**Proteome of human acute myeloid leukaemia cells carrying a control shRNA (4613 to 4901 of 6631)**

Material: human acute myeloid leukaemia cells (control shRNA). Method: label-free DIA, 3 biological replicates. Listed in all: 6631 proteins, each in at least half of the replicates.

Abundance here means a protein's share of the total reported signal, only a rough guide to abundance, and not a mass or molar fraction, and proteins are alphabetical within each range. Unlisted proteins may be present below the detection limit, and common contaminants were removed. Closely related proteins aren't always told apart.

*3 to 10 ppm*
ABCC1 [P33527]; ABITRAM [Q9NX38]; ADSS1 [Q8N142]; AFF4 [Q9UHB7]; AFG1L [Q8WV93]; AHCYL2 [Q96HN2]; ALG2 [Q9H553]; ALKBH1 [Q13686]; ANKLE2 [Q86XL3]; ANPEP [P15144]; AP4M1 [O00189]; ARB2A [Q8WUF8]; ARFRP1 [Q13795]; ARID2 [Q68CP9]; ARK2N [Q96B23]; ATG12 [O94817]; ATG14 [Q6ZNE5]; ATG16L2 [Q8NAA4]; ATG5 [Q9H1Y0]; ATP2B1 [P20020].
AUH [Q13825]; BAG5 [Q9UL15]; BCKDHB [P21953]; BCL10 [O95999]; BTN2A1 [Q7KYR7]; C19orf12 [Q9NSK7]; C1orf198 [Q9H425]; C1orf52 [Q8N6N3]; C7orf25 [Q9BPX7]; CA5B [Q9Y2D0]; CAAP1 [Q9H8G2]; CARNMT1 [Q8N4J0]; CASP2 [P42575]; CCDC137 [Q6PK04]; CCNL1 [Q9UK58]; CCNT2 [O60583]; CEP20 [Q96NB1]; CERS6 [Q6ZMG9]; CETN3 [O15182]; CHCHD6 [Q9BRQ6].
CHTF8 [P0CG13]; CINP [Q9BW66]; CIZ1 [Q9ULV3]; CKS2 [P33552]; CLIP2 [Q9UDT6]; CLK3 [P49761]; CLN3 [Q13286]; CNOT6L [Q96LI5]; COL1A2 [P08123]; COL4A2 [P08572]; COMMD6 [Q7Z4G1]; COMMD7 [Q86VX2]; CPNE7 [Q9UBL6]; CPVL [Q9H3G5]; CRADD [P78560]; CSNK1G1 [Q9HCP0]; CTNNB1 [P35222]; CXXC1 [Q9P0U4]; CYLD [Q9NQC7]; CYP20A1 [Q6UW02].
DAPK1 [P53355]; DCAF11 [Q8TEB1]; DCBLD1 [Q8N8Z6]; DCP2 [Q8IU60]; DDA1 [Q9BW61]; DDX60 [Q8IY21]; DDX60L [Q5H9U9]; DENND3 [A2RUS2]; DENND4B [O75064]; DHX40 [Q8IX18]; DICER1 [Q9UPY3]; DIP2B [Q9P265]; DNMT1 [P26358]; DOCK5 [Q9H7D0]; DOK1 [Q99704]; DPF2 [Q92785]; DPH7 [Q9BTV6]; DYNLL2 [Q96FJ2]; DYNLT1 [P63172]; ECD [O95905].
EHMT2 [Q96KQ7]; EMB [Q6PCB8]; ENDOD1 [O94919]; EPB41L3 [Q9Y2J2]; ERCC4 [Q92889]; ESS2 [Q96DF8]; EVI2B [P34910]; EXTL2 [Q9UBQ6]; F8A1 [P23610]; FAM185A [Q8N0U4]; FAM43A [Q8N2R8]; FAM78A [Q5JUQ0]; FAR2 [Q96K12]; FBXL19 [Q6PCT2]; FES [P07332]; FGFR1OP2 [Q9NVK5]; FHOD1 [Q9Y613]; FNDC3B [Q53EP0]; FUT4 [P22083]; GALNT1 [Q10472].
GLRX [P35754]; GMEB2 [Q9UKD1]; GNG12 [Q9UBI6]; GOLGA7 [Q7Z5G4]; GOLPH3L [Q9H4A5]; GON4L/YY1AP1 [Q3T8J9]; GTF3C5 [Q9Y5Q8]; GTPBP10 [A4D1E9]; HAUS1 [Q96CS2]; HAUS5 [O94927]; HEATR6 [Q6AI08]; HMGA1 [P17096]; IFI44 [Q8TCB0]; IFI44L [Q53G44]; IL1RN [P18510]; INTS13 [Q9NVM9]; INTS14 [Q96SY0]; IRF9 [Q00978]; ISG20L2 [Q9H9L3]; KCTD9 [Q7L273].
KIF1C [O43896]; KNTC1 [P50748]; KRI1 [Q8N9T8]; LACTB [P83111]; LIG3 [P49916]; MACO1 [Q8N5G2]; MAN2C1 [Q9NTJ4]; MANEA [Q5SRI9]; MAP7 [Q14244]; MAP7D3 [Q8IWC1]; MED10 [Q9BTT4]; MED12 [Q93074]; MED19 [A0JLT2]; MED26 [O95402]; METTL15 [A6NJ78]; METTL6 [Q8TCB7]; MFF [Q9GZY8]; MFSD10 [Q14728]; MGME1 [Q9BQP7]; MGMT [P16455].
MIS18A [Q9NYP9]; MLF2 [Q15773]; MTA3 [Q9BTC8]; MTHFR [P42898]; MTMR3 [Q13615]; NCAPG2 [Q86XI2]; NCKAP5L [Q9HCH0]; NCOA3 [Q9Y6Q9]; NDC1 [Q9BTX1]; NEPRO [Q6NW34]; NEXN [Q0ZGT2]; NFKBIE [O00221]; NLRP3 [Q96P20]; NME7 [Q9Y5B8]; NMT2 [O60551]; NR2C2AP [Q86WQ0]; NRDE2 [Q9H7Z3]; NSMCE1 [Q8WV22]; OBI1 [Q5W0B1]; OGA [O60502].
OGDHL [Q9ULD0]; OXNAD1 [Q96HP4]; PACC1 [Q9H813]; PAFAH2 [Q99487]; PARL [Q9H300]; PARP14 [Q460N5]; PAXX [Q9BUH6]; PDLIM5 [Q96HC4]; PDPK1 [O15530]; PDRG1 [Q9NUG6]; PEX1 [O43933]; PEX3 [P56589]; PHC2 [Q8IXK0]; PIGG [Q5H8A4]; PIP4K2B [P78356]; PIP4K2C [Q8TBX8]; PISD [Q9UG56]; PITPNM1 [O00562]; PKN2 [Q16513]; PLTP [P55058].
PLXDC2 [Q6UX71]; POLR3B [Q9NW08]; POP4 [O95707]; PPP2R1B [P30154]; PPP2R2D [Q66LE6]; PRC1 [O43663]; PRKCI [P41743]; PRMT6 [Q96LA8]; PRORP [O15091]; PSIP1 [O75475]; PTCD2 [Q8WV60]; PTMS [P20962]; PTP4A1 [Q93096]; PUS7L [Q9H0K6]; R3HDM1 [Q15032]; RAB4B [P61018]; RAD51C [O43502]; RALGAPB [Q86X10]; RASA3 [Q14644]; RASAL3 [Q86YV0].
RECQL5 [O94762]; REEP4 [Q9H6H4]; RELCH [Q9P260]; RENBP [P51606]; RETREG2 [Q8NC44]; RFC1 [P35251]; RGS14 [O43566]; RIPOR1 [Q6ZS17]; RPP40 [O75818]; RPUSD3 [Q6P087]; RSBN1L [Q6PCB5]; RSF1 [Q96T23]; RSRC1 [Q96IZ7]; RWDD2B [P57060]; SAMM50 [Q9Y512]; SDHAF1 [A6NFY7]; SELENOS [Q9BQE4]; SEPTIN11 [Q9NVA2]; SEPTIN5 [Q99719]; SETD1A [O15047].
SETD2 [Q9BYW2]; SETD7 [Q8WTS6]; SFXN4 [Q6P4A7]; SGPL1 [O95470]; SIRPA [P78324]; SIRT3 [Q9NTG7]; SLC12A2 [P55011]; SLC25A40 [Q8TBP6]; SLC44A1 [Q8WWI5]; SLC4A7 [Q9Y6M7]; SMG5 [Q9UPR3]; SP1 [P08047]; SPPL2B [Q8TCT7]; SPRY4 [Q9C004]; SQLE [Q14534]; STAT5B [P51692]; STK38L [Q9Y2H1]; STX10 [O60499]; STX17 [P56962]; SV2A [Q7L0J3].
SYNJ1 [O43426]; TACC3 [Q9Y6A5]; TAF5 [Q15542]; TAMM41 [Q96BW9]; TATDN3 [Q17R31]; TBC1D17 [Q9HA65]; TBC1D22A [Q8WUA7]; TEC [P42680]; TLE5 [Q08117]; TMBIM6 [P55061]; TMEM106B [Q9NUM4]; TMEM41B [Q5BJD5]; TMF1 [P82094]; TMT1B [Q6UX53]; TOP2A [P11388]; TP53BP1 [Q12888]; TP53I3 [Q53FA7]; TRADD [Q15628]; TRAF3IP3 [Q9Y228]; TRAFD1 [O14545].
TRIM23 [P36406]; TRIM24 [O15164]; TSSC4 [Q9Y5U2]; TUB [P50607]; TUBGCP6 [Q96RT7]; TULP3 [O75386]; TYW1 [Q9NV66]; UBA52 [P62987]; UBQLN1 [Q9UMX0]; UBR2 [Q8IWV8]; UBR3 [Q6ZT12]; UBTF [P17480]; UCK1 [Q9HA47]; UIMC1 [Q96RL1]; UNC119 [Q13432]; USF1 [P22415]; USP25 [Q9UHP3]; UXS1 [Q8NBZ7]; VAV3 [Q9UKW4]; VPS39 [Q96JC1].
VPS41 [P49754]; WDR73 [Q6P4I2]; XXYLT1 [Q8NBI6]; YAF2 [Q8IY57]; ZC3H7B [Q9UGR2]; ZHX1-C8orf76/C8orf76 [Q96EF9]; ZMIZ1 [Q9ULJ6]; ZMYM2 [Q9UBW7]; ZNF24 [P17028].